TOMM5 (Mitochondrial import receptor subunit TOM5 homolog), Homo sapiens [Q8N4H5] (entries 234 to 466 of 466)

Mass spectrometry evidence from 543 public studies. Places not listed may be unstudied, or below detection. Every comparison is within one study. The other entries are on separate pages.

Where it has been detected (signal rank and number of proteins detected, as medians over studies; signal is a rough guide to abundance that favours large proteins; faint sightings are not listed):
- prefrontal cortex [rank 3300 of 8500 (1 study)]
- liver [rank 2600 of 5100 (4 studies, 1700 to 3400)]
- stem cell-derived cerebral organoids [rank 2700 of 5600 (1 study)]
- hTERT RPE-1 cells [rank 3200 of 7800 (2 studies)]
- MM.1S cells [rank 2800 of 5900 (5 studies, 1600 to 4100)]
- DU145 cells [rank 2800 of 6000 (1 study)]
- HT-1080 cells [rank 2600 of 5000 (3 studies, 1400 to 2800)]
- skull [rank 2600 of 5100 (1 study)]
- SW1463 cells [rank 3400 of 8600 (1 study)]
- vertebra [rank 2800 of 5700 (1 study)]
- MCF7 and T47D cells [rank 3200 of 7400 (1 study)]
- SK-N-SH cells (Homo sapiens with Japanese encephalitis virus) [rank 2100 of 3200 (1 study)]
- SK-N-SH cells (Homo sapiens with West Nile virus) [rank 2100 of 3200 (1 study)]
- esophagus [rank 2900 of 5900 (2 studies, 1800 to 4000)]
- peripheral blood leukemia cells [rank 2900 of 5600 (3 studies, 2800 to 3300)]
- peripheral blood mononuclear cells [rank 2900 of 5900 (2 studies, 2100 to 3800)]
- LNCaP cells [rank 3000 of 6300 (3 studies, 2900 to 5600)]
- SK-N-SH cells [rank 2200 of 3300 (1 study)]
- left ventricle [rank 2900 of 5800 (2 studies, 1500 to 4400)]
- neuroblastoma cells [rank 2400 of 3800 (1 study)]
- iPSC-derived neuronal cells [rank 3400 of 7600 (1 study)]
- MD55A3 cells [rank 3400 of 7700 (1 study)]
- cultured adipocytes [rank 3000 of 6000 (1 study)]
- ARPE-19 cells [rank 3600 of 8300 (1 study)]
- peripheral blood AML blasts [rank 3000 of 5500 (1 study)]
- fibroblasts [rank 3400 of 7300 (3 studies, 1900 to 5000)]
- HCC1937 cells [rank 2500 of 4100 (1 study)]
- CD4+CCR6+ T cells [rank 2900 of 5000 (1 study)]
- transplanted colon organoids [rank 2800 of 4700 (1 study)]
- skin-derived mast cells [rank 2600 of 4100 (1 study)]
- aortic smooth muscle cells [rank 3000 of 5300 (1 study)]
- glioblastoma stem cells [rank 2400 of 3400 (1 study)]
- adrenal gland [rank 3400 of 6900 (2 studies, 3300 to 3500)]
- patient-derived tumoroids [rank 3300 of 6600 (1 study)]
- GAMG cells [rank 3400 of 7000 (2 studies, 2600 to 4300)]
- LS180 cells [rank 4300 of 11000 (1 study)]
- OCI-Ly1 cells [rank 3700 of 7900 (1 study)]
- EA.hy926 cells [rank 3700 of 7900 (2 studies, 3400 to 4000)]
- lung adenocarcinoma cells [rank 3500 of 7100 (2 studies, 2600 to 4400)]
- head and neck squamous cell carcinoma tumor [rank 4000 of 9200 (1 study)]
- cancer cell lines [rank 3500 of 6900 (2 studies, 3100 to 4000)]
- HFFF-TERT fibroblasts (Homo sapiens with Human betaherpesvirus 5) [rank 3500 of 7000 (2 studies, 3100 to 3900)]
- vertebra bone marrow [rank 3100 of 5400 (1 study)]
- Ewing sarcoma cells [rank 3600 of 7300 (1 study)]
- OPM-2 cells [rank 3800 of 8100 (1 study)]
- LNCaP AI cells [rank 3500 of 6700 (1 study)]
- white matter [rank 3600 of 6900 (1 study)]
- N/TERT keratinocytes [rank 2900 of 4700 (1 study)]
- Ewing sarcoma xenograft tumors (Homo sapiens with Mus musculus) [rank 3200 of 5600 (1 study)]
- A-498 cells [rank 3700 of 7400 (1 study)]
- iPSC-derived microglia [rank 3500 of 6500 (1 study)]
- MDA-MB-468 cells [rank 3600 of 6700 (3 studies, 1900 to 4700)]
- U-87 MG cells [rank 3900 of 7900 (2 studies, 2200 to 5700)]
- Panc-1 cells [rank 3800 of 7200 (4 studies, 1800 to 4900)]
- SK-MEL-239 cells [rank 3100 of 4700 (1 study)]
- 1321N1 cells [rank 4600 of 11000 (1 study)]
- valve interstitial cells [rank 3900 of 7600 (1 study)]
- iPSC-derived dopaminergic neurons [rank 4200 of 8800 (1 study)]
- ovarian tumor [rank 3900 of 7300 (3 studies, 1600 to 4000)]
- HK-2 cells (Homo sapiens with Severe acute respiratory syndrome coronavirus 2) [rank 3000 of 4300 (1 study)]
- exocrine pancreas parenchyma [rank 3500 of 5900 (1 study)]
- A549-hACE2 cells [rank 3800 of 6700 (1 study)]
- intestinal epithelial cell monolayers [rank 3400 of 5500 (1 study)]
- TEX cells [rank 3800 of 6800 (1 study)]
- SIG-M5 cells [rank 3500 of 5800 (1 study)]
- NT2-D1 cells [rank 3300 of 5000 (1 study)]
- AsPC-1 cells [rank 3800 of 6700 (1 study)]
- PNT1A cells [rank 3400 of 5300 (1 study)]
- Calu-3 cells (Homo sapiens with Severe acute respiratory syndrome coronavirus 2) [rank 4100 of 7400 (1 study)]
- HAP1 cells [rank 4000 of 7100 (8 studies, middle half 3300 to 4300)]
- cholangiocytes [rank 4100 of 7500 (1 study)]
- HFF-1 cells (Homo sapiens with Human betaherpesvirus 5) [rank 3400 of 5100 (1 study)]
- synovial fibroblasts [rank 3700 of 6000 (1 study)]
- pancreatic stroma [rank 3500 of 5300 (1 study)]
- AML blasts [rank 3500 of 5000 (1 study)]
- right atrium [rank 3500 of 5200 (1 study)]
- HT-29 cells [rank 4700 of 9100 (3 studies, 2700 to 4900)]
- brain [rank 3500 of 5100 (1 study)]
- pancreatic cancer cells [rank 3900 of 6300 (1 study)]
- A549-hACE2 cells (Homo sapiens with Severe acute respiratory syndrome coronavirus 2) [rank 4100 of 6700 (1 study)]
- naive T cells [rank 3700 of 5400 (1 study)]
- LP-1 cells [rank 4600 of 8100 (1 study)]
- BJ-5ta cells [rank 4000 of 6400 (1 study)]
- NCI-H2030 cells [rank 4100 of 6500 (2 studies, 2700 to 5400)]
- trophectoderm-like cells [rank 4800 of 8600 (1 study)]
- KM12 cells [rank 4200 of 6700 (1 study)]
- THP-1 macrophages (Homo sapiens with Vaccinia virus) [rank 4400 of 7200 (1 study)]
- breast [rank 3900 of 5900 (1 study)]
- mesangial cells [rank 4300 of 6800 (1 study)]
- organotypic epidermis [rank 4300 of 6700 (1 study)]
- metastatic pancreatic ductal adenocarcinoma tumor [rank 4400 of 7000 (1 study)]
- HMy2.C1R cells [rank 4600 of 7700 (1 study)]
- Flp-In 293 cells [rank 4700 of 7700 (1 study)]
- NALM-6 cells [rank 4900 of 8100 (1 study)]
- embryoid bodies [rank 4700 of 7200 (1 study)]
- LM2 cells [rank 4600 of 7100 (1 study)]
- medulloblastoma [rank 4700 of 7200 (1 study)]
- BT-549 cells [rank 4700 of 7000 (1 study)]
- kidney tubulointerstitium [rank 4700 of 6800 (1 study)]
- PSN1 cells [rank 5400 of 8900 (1 study)]
- retinal pigment epithelium [rank 4800 of 7100 (1 study)]
- fibroblasts (Homo sapiens with Murine respirovirus) [rank 4900 of 7300 (1 study)]
- 1BR3-hTERT cells [rank 5100 of 7400 (1 study)]
- foreskin fibroblasts [rank 5100 of 7200 (1 study)]
- BLM cells [rank 5300 of 7700 (1 study)]
- MEL202 R625G-DEG cells [rank 5400 of 7900 (1 study)]
- D283 Med cells [rank 6300 of 9600 (1 study)]
- NCI-H660 cells [rank 6300 of 9500 (1 study)]
- Merkel cell carcinoma xenograft tumor (Homo sapiens with Mus musculus) [rank 7000 of 11000 (1 study)]

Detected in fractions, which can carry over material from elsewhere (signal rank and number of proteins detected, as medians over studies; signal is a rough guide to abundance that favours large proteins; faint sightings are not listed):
- induced pluripotent stem cells, mitochondria-enriched membranes [rank 54 of 3300 (1 study)]
- HL-60 cells, nucleus [rank 120 of 1900 (1 study)]
- HCT116 cells, mitochondria [rank 210 of 2700 (1 study)]
- IMR-90 cells, soluble fraction [rank 440 of 7100 (1 study)]
- IMR-90 cells, insoluble fraction [rank 450 of 7300 (1 study)]
- MDA-MB-231 cells, extracellular vesicles [rank 260 of 2000 (1 study)]
- HEK293 cells, mitochondria [rank 350 of 3400 (3 studies, 160 to 580)]
- SK-N-BE(2)-C cells, plasma membrane [rank 470 of 4900 (1 study)]
- SK-N-AS cells, plasma membrane [rank 460 of 4400 (1 study)]
- K562 cells, mitochondria insoluble fraction [rank 360 of 2700 (1 study)]
- U2OS cells, mitochondria-enriched membranes [rank 460 of 3900 (1 study)]
- HEK293T cells, mitochondria [rank 430 of 2800 (2 studies, 220 to 630)]
- U2OS cells, mitochondrial membranes [rank 490 of 3600 (1 study)]
- Kelly cells, plasma membrane [rank 570 of 3400 (1 study)]
- umbilical vein endothelial cells, mitochondria (Homo sapiens with Acinetobacter baumannii) [rank 500 of 2600 (1 study)]
- HAP1 cells, mitochondria [rank 530 of 2700 (1 study)]
- umbilical vein endothelial cells, mitochondria [rank 560 of 2900 (1 study)]
- K562 cells, mitochondria soluble fraction [rank 510 of 2200 (1 study)]
- C91/PL cells, virions (Homo sapiens with Human T-lymphotropic virus 1) [rank 510 of 2100 (1 study)]
- fibroblasts, mitochondria-enriched membranes [rank 630 of 3100 (1 study)]
- K562 cells, mitochondria [rank 660 of 3100 (1 study)]
- neuroblastoma xenograft, plasma membrane [rank 770 of 4300 (1 study)]
- SH-SY5Y cells, plasma membrane [rank 860 of 4600 (1 study)]
- IMR-5 cells, plasma membrane [rank 1000 of 4500 (1 study)]
- NLF cells, plasma membrane [rank 1100 of 4300 (1 study)]
- rhabdomyosarcoma cells, membranes [rank 970 of 3300 (1 study)]
- NBL-S cells, plasma membrane [rank 1300 of 4800 (1 study)]
- engineered vascular tissue, soluble extract [rank 2100 of 8100 (1 study)]
- A549 cells, late endosomes (Homo sapiens with Influenza A virus) [rank 2100 of 7200 (1 study)]

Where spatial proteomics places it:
- mitochondrion [U2OS cells, NCI-H1975 cells, NCI-H2009 cells, NCI-H727 cells, Flp-In 293 cells, MRC-5 cells, fibroblasts, HFFF2 cells, HEK293 cells, iPSC-CMs, A549 cells]
- mitochondrial membrane [HCC827 cells, MCF7 cells, NCI-H322 cells, U251 cells]

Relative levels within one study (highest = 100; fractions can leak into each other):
- RKO cells 100, induced pluripotent stem cells 55, HT-29 cells 35
- embryonic stem cells 100, foreskin fibroblasts 81, embryoid bodies 28
- HL-60 cells 100, PLB-985 cells 57, Kasumi-1 cells 54, KG-1a cells 48, down to SIG-M5 cells 8
- skull 100, vertebra 82, pelvis 50
- PLC/PRF/5 cells 100, HuH-1 cells 98, HepG2 cells 61, Huh7 cells 59, down to HLE cells 28
- SW1990 cells 100, AsPC-1 cells 49, Panc 10.05 cells 22, PANC-1 cells 9, down to MIA PaCa-2 cells 7
- PLC/PRF/5 cells 100, HuH-1 cells 98, HepG2 cells 61, Huh7 cells 59, down to PH5CM-LTb1 cells 3
- fractions of neural stem cells: cytosol 100, whole 93, nucleus 49
- fractions of HEK293T cells: whole 100, REEP5-positive ER membrane vesicles 97, microsomes 46
- fractions of HEK293T cells: SEC61b-positive ER membrane vesicles 100, whole 91, microsomes 36
- fractions of MDA-MB-231 cells: blebbisomes 100, motile vesicles 41, large extracellular vesicles 23

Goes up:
- adrenocortical tumour vs normal adrenal tissue — adrenal gland tissue from children — 2.4x (n=32)
- osteogenic induction for 14 days vs growth medium (day 0), mock control cells — human ASC/TERT1 adipose-derived mesenchymal stem cells carrying an empty vector — 1.9x (n=3)
- EBV infection (2 days) vs uninfected — primary B cells isolated from human peripheral blood and cultured — 1.6x (n=3)
- EBV infection (4 days) vs uninfected — primary B cells isolated from human peripheral blood and cultured — 2x (n=3)
- EBV infection (7 days) vs uninfected — primary B cells isolated from human peripheral blood and cultured — 2x (n=3)
- EBV infection (14 days) vs uninfected — primary B cells isolated from human peripheral blood and cultured — 2.2x (n=3)
- EBV infection (28 days) vs uninfected — primary B cells isolated from human peripheral blood and cultured — 1.9x (n=3)
- alpha variant SARS-CoV-2 (3 days) vs not infected — human Calu-3 lung adenocarcinoma cells — 1.4x (n=3)
- cysteine vs untreated — human cultured cells — 1.6x (n=3)
- invasive carcinoma vs FOXJ1-negative epithelium — laser-microdissected epithelial cells from human fallopian tube lesions and high-grade serous carcinoma — 1.6x (n=6)
- YRDC knockdown vs control knockdown, both in high threonine medium — human GSC456 glioblastoma stem cells — 1.4x (n=4)
- IFNγ vs untreated, in TAP2 knockout cells — human HAP1 TAP2 knockout cells — 1.5x (n=3)
- CerS6-Flag transfection vs empty vector — human HEK293T cells — 4x (n=4)
- middle-dose deoxynivalenol vs DMSO vehicle — differentiated human HepaRG hepatocyte-like cells — 1.6x (n=4)
- high-dose deoxynivalenol vs DMSO vehicle — differentiated human HepaRG hepatocyte-like cells — 1.9x (n=4)
- HCMV infection (48 h) vs mock, in wild-type cells — human HFF-1 foreskin fibroblasts — 2.1x (n=4)
- HCMV infection (72 h) vs mock, in wild-type cells — human HFF-1 foreskin fibroblasts — 1.9x (n=4)
- HCMV infection (72 h) vs mock, in ZAP knockout cells — human HFF-1 foreskin fibroblasts — 1.5x (n=4)
- Inflachromene (5 days) vs untreated — proliferative early-passage human IMR90 lung fibroblasts — 1.7x (n=3)
- iPSC 201B7 vs parental dermal fibroblasts — human induced pluripotent stem cells 201B7 vs human dermal fibroblasts HDF1388 in culture — 3.2x (n=3)
- day 4 of differentiation vs day 0 iPSCs — human Ff-I01 iPSCs differentiated into hepatocyte-like cells in 2D culture — 1.6x (n=2)
- day 7 of differentiation vs day 0 iPSCs — human Ff-I01 iPSCs differentiated into hepatocyte-like cells in 2D culture — 1.8x (n=3)
- day 9 of differentiation vs day 0 iPSCs — human Ff-I01 iPSCs differentiated into hepatocyte-like cells in 2D culture — 1.5x (n=3)
- day 11 of differentiation vs day 0 iPSCs — human Ff-I01 iPSCs differentiated into hepatocyte-like cells in 2D culture — 1.4x (n=3); this study has 3 more such comparisons
- differentiation day 3 (72 h) vs proliferating myoblasts (day -1) — immortalized human KM155C25 skeletal muscle satellite cells — 1.5x (n=3)
- differentiation day 4 (96 h) vs proliferating myoblasts (day -1) — immortalized human KM155C25 skeletal muscle satellite cells — 1.5x (n=3)
- aortic valve stenosis vs mitral valve regurgitation — left ventricular myocardial tissue of human adults — 1.6x (n=17)
- vvDD-IL2 vaccinia virus infection vs mock — human PANC-1 pancreatic carcinoma cells — 1.5x (n=4)
- RMC-7977 (168 h) vs DMSO — human PANC-1 pancreatic cancer cells — 1.7x (n=3)
- day 59 duct-like organoids vs day 13 pancreatic progenitors — pancreatic cells differentiated in vitro from human embryonic stem cell line HUES8 — 1.4x (n=3)
- 10 µM TCBPS vs DMSO (8 days) — in vitro differentiated human SGBS adipocytes — 1.9x (n=4)
- retinoic acid in 10% FBS for 6 days vs undifferentiated — human SH-SY5Y neuroblastoma cells — 2.6x (n=3)
- 10-fold excess cysteine vs complete medium (24 h) — human SKBR3 cells — 2.3x (n=3)
- Semliki Forest virus infection vs mock — human THP-1 cells — 2.1x (n=4)
- MVA infection (12 h) vs mock-infected (12 h) — PMA-differentiated human THP-1 macrophages — 1.5x (n=2)
- MVA infection with cytosine arabinoside (12 h) vs mock-infected (12 h) — PMA-differentiated human THP-1 macrophages — 1.5x (n=2)
- PMA-differentiated M0 macrophages vs undifferentiated THP-1 monocytes — PMA-differentiated human THP-1 macrophages vs human THP-1 cells — 1.9x (n=3)
- TBXT-inhibiting DARPin D4 vs control DARPin E3_5, both with non-targeting sgRNA — human UM-Chor1 chordoma cells expressing Cas9 — 1.8x (n=3)

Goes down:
- hESC-macrophage engraftment vs no macrophages, day 3 — engineered cardiac microtissues from human embryonic stem cell-derived cardiomyocytes and fibroblasts — 1.9x (n=7)
- day 25 vs day 0 of differentiation — human cerebral organoids derived from stem cells — 1.3x (n=4)
- cortical organoids (IDMA medium) vs undifferentiated iPSCs — 10-week cortical organoids differentiated from human induced pluripotent stem cells vs human induced pluripotent stem cells (UCLiOO017-A-1 line) — quantified only in iPSC (n=3)
- 14 days of differentiation (PBS) vs undifferentiated — human neural stem cells differentiated in culture for 14 days vs human neural stem cells in culture — 1.9x (n=3)
- embryoid body differentiation vs undifferentiated stem cells — embryoid bodies differentiated from human HS980 embryonic stem cells vs human HS980 embryonic stem cells — 3.1x (n=3)
- BI03058451 (1 µM, 24 h) vs DMSO — human HEK293 cells — 1.5x (n=3)
- cycloheximide (100 µg/ml, 24 h) vs DMSO — human HEK293 cells — 1.4x (n=3)
- MFN2 knockout vs wild type — human HEK293 cells — 1.6x (n=5)
- day 8 vs day 0 of neuronal differentiation — H9 human embryonic stem cells differentiating into induced neurons by NGN2 induction — 2.7x (n=2)
- day 10 vs day 0 of neuronal differentiation — H9 human embryonic stem cells differentiating into induced neurons by NGN2 induction — 2.1x (n=2)
- day 12 vs day 0 of neuronal differentiation — H9 human embryonic stem cells differentiating into induced neurons by NGN2 induction — 1.9x (n=2)
- hypoxia (1% O2) vs normoxia — mitochondria isolated from human MCF-7 cells — 2.5x
- palbociclib (7 days) vs DMSO, in serum-containing medium — human MDA-MB-231 breast cancer cells — 1.5x (n=2)
- ONECUT2 induction with doxycycline vs uninduced — human NCI-H510 small cell lung cancer cells with doxycycline-inducible ONECUT2 — 1.7x (n=4)
- 8 days vs 0 min of differentiation — human pluripotent stem cells differentiating into cerebral organoids — 1.4x (n=4)

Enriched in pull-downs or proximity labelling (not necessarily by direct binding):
- wild-type Sec61b pull-down vs control pull-down — Sec61b pull-downs from human HEK293 cells — 6.5x (n=2)
- wild-type Sec61b pull-down with ER stress-inducing drug vs control pull-down — Sec61b pull-downs from human HEK293 cells — 6x (n=2)
- GFP-METTL9 pull-down vs GFP alone — GFP-Trap pull-downs from human HEK-293 T-REx Flp-In cells — quantified only in GFP-METTL9 (n=3)
- ATP5MG-tFT pull-down vs ILE-Deg-tFT pull-down — GFP-Trap pull-downs from human HEK293 Flp-In T-REx cells — 120x (n=4)
- ATP5MG-tFT pull-down vs pull-down from cells without fusion protein — GFP-Trap pull-downs from human HEK293 Flp-In T-REx cells — 75x (n=4)
- GTPBP8-BirA* vs mitochondrial targeting sequence-BirA* control — streptavidin pull-downs of biotinylated proteins from mitochondria of human HEK293 Flp-In T-REx cells expressing BirA* fusions — 11x (n=3)
- GTPBP8 S124A-BirA* vs mitochondrial targeting sequence-BirA* control — streptavidin pull-downs of biotinylated proteins from mitochondria of human HEK293 Flp-In T-REx cells expressing BirA* fusions — 5.8x (n=3)
- FLAG-TOM20 pull-down vs control pull-down — anti-FLAG pull-downs of mitochondria from human HEK293 Flp-In T-REx cells — 13x (n=4)
- FAM134B BiCAP pull-down vs control vector pull-down — anti-GFP BiCAP pull-downs from human HEK293T cells co-expressing V1 and V2 constructs — quantified only in FAM134B (n=3)
- Af1521 beads vs empty beads, with wild-type PARP14 expressed — Af1521 macrodomain pull-downs from human HEK293T cells expressing YFP-PARP14 vs empty control-bead pull-downs from human HEK293T cells expressing YFP-PARP14 — 6.4x (n=5, technical repeats)
- Af1521 beads vs empty beads, with macrodomain 1 mutant PARP14 expressed — Af1521 macrodomain pull-downs from human HEK293T cells expressing YFP-PARP14 vs empty control-bead pull-downs from human HEK293T cells expressing YFP-PARP14 — 12x (n=5, technical repeats)
- TOMM22-FLAG pull-down vs empty vector control — anti-FLAG pull-downs from mitochondria of human HEK293T cells — 770x (n=3)
- TOMM22-FLAG pull-down vs empty vector pull-down — anti-FLAG pull-downs from mitochondria of human HEK293T cells — 100x (n=4)
- TOMM22-FLAG pull-down vs empty vector pull-down, both after tBu-PhoX crosslinking — anti-FLAG pull-downs from mitochondria of human HEK293T cells — 69x (n=5)
- AFG3L2-His pull-down vs cells without His-tagged bait — anti-His pull-downs from human HEK293T Flp-In T-REx cells after DSP cross-linking and digitonin lysis — 3.3x (n=4)
- AFG3L2 E408Q-His pull-down vs cells without His-tagged bait — anti-His pull-downs from human HEK293T Flp-In T-REx cells after DSP cross-linking and digitonin lysis — 3.2x (n=4)

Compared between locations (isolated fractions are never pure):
- embryonal carcinoma cells vs foreskin fibroblasts — Homo sapiens — quantified only in EC cells (n=3)
- late vs early endosomes, infected without amphotericin B — Homo sapiens A549 cells — 2.9x higher (n=3)
- microsomes vs cell lysate — human HEK293T cells expressing cleavable epitope-tagged REEP5 — 2.2x lower (n=3)
- microsomes vs cell lysate — human HEK293T cells expressing cleavable epitope-tagged SEC61b — 2.4x lower (n=3)
- HepG2 cells vs PH5CH hepatocytes — Homo sapiens — 1.8x higher (n=3)
- nucleus vs whole cell input — human neural stem cells — 2x lower (n=4)
- nucleus vs cytosol — human neural stem cells — 1.8x lower (n=4)
- hSYN1::dTomato+ neurons vs SOX2::EGFP+ progenitors at day 60 — Homo sapiens — 1.4x higher (n=3)
- hSYN1::dTomato+ neurons vs SOX2::EGFP+ progenitors at day 90 — Homo sapiens — 1.5x higher (n=3)
- islets vs exocrine tissue, non-pregnant — Homo sapiens — 1.6x higher (n=6)
- RKO cells vs iPSCs — Homo sapiens — 1.6x higher (n=3)
- skull vs pelvis — Homo sapiens — 1.9x higher (n=15)
- fibroblast-like synoviocytes vs mesenchymal stromal cells — Homo sapiens — 2.9x lower (n=5)